GH1 (Somatotropin) in Homo sapiens

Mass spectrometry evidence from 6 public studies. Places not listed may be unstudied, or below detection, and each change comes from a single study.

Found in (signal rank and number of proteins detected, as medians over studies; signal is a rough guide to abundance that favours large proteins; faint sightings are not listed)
* craniopharyngioma | no. 14 of 3600 (1 study)
* pheochromocytoma cells | no. 440 of 3600 (1 study)
* AMO-1 cells | no. 1500 of 5300 (1 study)
* meninges | no. 1500 of 3100 (1 study)
* trigeminal ganglion | no. 1500 of 2300 (1 study)

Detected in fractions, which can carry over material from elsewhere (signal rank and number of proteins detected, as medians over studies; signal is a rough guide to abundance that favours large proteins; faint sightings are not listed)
* MM.1S cells, cell surface | no. 350 of 2900 (1 study)
* AMO-1 cells, cell surface | no. 390 of 3400 (1 study)

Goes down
* albumin-depleted amniotic fluid from pregnant women | about 26 weeks vs about 20 weeks of gestation | 1.6× (n=7)